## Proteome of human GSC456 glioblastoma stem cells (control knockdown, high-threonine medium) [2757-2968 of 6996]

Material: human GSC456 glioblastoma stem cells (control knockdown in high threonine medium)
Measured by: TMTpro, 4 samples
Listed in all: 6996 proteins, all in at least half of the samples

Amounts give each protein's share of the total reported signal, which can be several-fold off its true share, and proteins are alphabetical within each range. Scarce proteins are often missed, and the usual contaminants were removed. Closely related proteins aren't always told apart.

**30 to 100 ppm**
Symbol,Accession
A0A3B3ITX4,A0A3B3ITX4
ACSS2,Q9NR19
ADAM10,O14672
AFF4,Q9UHB7
AGO2,Q9UKV8
AKAP8,O43823
ANAPC5,Q9UJX4
ANP32E,Q9BTT0
APOL2,J3KQL8
ARFGEF3,Q5TH69
ARL6IP1,Q15041
ARMC1,Q9NVT9
ARSB,P15848
ASH2L,Q9UBL3
ATG2B,Q96BY7
ATG9A,Q7Z3C6
ATL2,Q8NHH9
ATP6V1G1,O75348
AUP1,Q9Y679
BCKDK,O14874
BTF3L4,Q96K17
BYSL,Q13895
C18orf32,Q8TCD1
CCDC167,Q9P0B6
CCDC58,C9JQ41
CDC23,Q9UJX2
CDC42EP4,Q9H3Q1
CEP97,Q8IW35
CFAP20,Q9Y6A4
CLNS1A,P54105
CMSS1,C9J384
COMMD5,Q9GZQ3
CSNK2A2,P19784
CT45A10,P0DMU9
CTBP1,Q13363
CUEDC2,Q9H467
CWC27,Q6UX04
CZIB,Q9NWV4
DCK,P27707
DCTN6,O00399
DDR1,Q08345
DDX39B,Q13838
DIS3L2,Q8IYB7
DMXL2,Q8TDJ6
DNPH1,O43598
DPH5,Q9H2P9
DSP,P15924
DUS2,Q9NX74
EEF2K,O00418
EFHD2,Q96C19
EIPR1,A8MUM1
ELOC,Q15369
EMILIN2,Q9BXX0
ENOPH1,Q9UHY7
ERGIC1,Q969X5
ESF1,Q9H501
ETFDH,Q16134
EXOSC3,Q9NQT5
EXOSC4,Q9NPD3
FAM136A,Q96C01
FCHO2,Q0JRZ9
FIBP,O43427
FKBP8,Q14318
FLAD1,Q8NFF5
FNBP1L,S4R347
FNBP4,Q8N3X1
FNDC3B,Q53EP0
FSD1,Q9BTV5
FTH1,P02794
FXR2,P51116
GAB1,Q13480
GHITM,Q9H3K2
GINS1,Q14691
GIT2,Q14161
GLA,A0A3B3IUC4
GLIPR2,Q9H4G4
GLRX5,Q86SX6
GNAI3,P08754
GSTM2,E9PHN7
H1-5,P16401
H6PD,O95479
HEATR6,A0A087WXZ7
HGH1,Q9BTY7
HMGCL,P35914
HSD17B8,Q92506
IFIT5,Q13325
IPO8,O15397
IRF2BP1,Q8IU81
JPH1,Q9HDC5
KATNA1,O75449
LGMN,Q99538
LSM14A,Q8ND56
LSM2,Q9Y333
LSM4,V9GZ56
MAGEB2,O15479
MANF,P55145
MAP4K5,Q9Y4K4
MAVS,Q7Z434
MON2,A0A286YFF8
MRPL11,Q9Y3B7
MRPL23,Q16540
MRPL28,Q13084
MRPL4,Q9BYD3
MRPL49,Q13405
MRPL51,Q4U2R6
MSI1,O43347
MSRA,Q9UJ68
MTIF2,P46199
MYDGF,Q969H8
NDUFA4,O00483
NDUFB8,O95169
NDUFV2,E7EPT4
NECAP2,Q9NVZ3
NFXL1,Q6ZNB6
NIT1,Q86X76
NMT2,O60551
NOS1AP,O75052
NOSIP,Q9Y314
NOTCH1,P46531
NPC1,O15118
NQO2,Q5TD07
NUDCD2,Q8WVJ2
NUF2,Q9BZD4
NUP37,Q8NFH4
NXN,Q6DKJ4
OBSL1,A6NN50
OXA1L,S4R3Q9
P3H3,Q8IVL6
PAK1,Q13153
PALS1,Q8N3R9
PCYOX1L,Q8NBM8
PEX19,P40855
PITPNA,Q00169
POGLUT3,Q7Z4H8
POLR1A,O95602
POLR1C,O15160
POLR2J,P52435
PPAN-P2RY11,A0A0B4J1V8
PPFIA1,Q13136
PPP1R12C,K7EL81
PPP2R5A,Q15172
PPP4C,P60510
PRKRIP1,Q9H875
PRPSAP1,Q14558
PRTFDC1,Q9NRG1
PTGR2,Q8N8N7
PYCR3,Q53H96
RAB3D,O95716
RAB9A,P51151
RABEP2,Q9H5N1
RABEPK,Q7Z6M1
RABL3,Q5HYI8
RANBP6,O60518
RASSF2,P50749
RAVER1,A0A087WZ13
RCC1L,Q96I51
RFTN1,Q14699
RIGI,O95786
RPL22L1,C9JYQ9
RSU1,Q15404
SAP30BP,Q9UHR5
SBF1,O95248
SDSL,Q96GA7
SEC14L2,B3KRD8
SEPTIN10,Q9P0V9
SF3B6,Q9Y3B4
SFXN3,A0A1P0AYU5
SH3GLB2,B7ZC38
SLC19A1,P41440
SLC25A17,O43808
SLC44A2,Q8IWA5
SLMAP,Q14BN4
SMG8,Q8ND04
SMN1,Q16637
SNRPG,P62308
SNX7,Q9UNH6
SOAT1,P35610
SPC25,Q9HBM1
SRA1,Q9HD15
STK4,Q13043
STRN,O43815
SUN2,Q9UH99
TAF7,Q15545
TEX264,Q9Y6I9
THOC3,Q96J01
TIAL1,Q01085
TIMM17B,O60830
TM9SF2,Q99805
TMA16,H0Y9X1
TMED7-TICAM2,A0A0A6YYA0
TONSL,Q96HA7
TRAF2,Q12933
TRAPPC11,Q7Z392
TRMT112,Q9UI30
TRUB1,Q8WWH5
TTC27,Q6P3X3
TXN2,Q99757
TXNL4A,P83876
UBL4A,P11441
USP48,Q86UV5
VAMP7,P51809
VPS18,Q9P253
VPS29,F8VXU5
WASL,O00401
WDFY1,Q8IWB7
WFS1,O76024
XRCC4,Q13426
ZBED1,O96006
ZBTB21,Q9ULJ3
ZC2HC1A,Q96GY0
ZFYVE19,H3BRF9
ZNF830,Q96NB3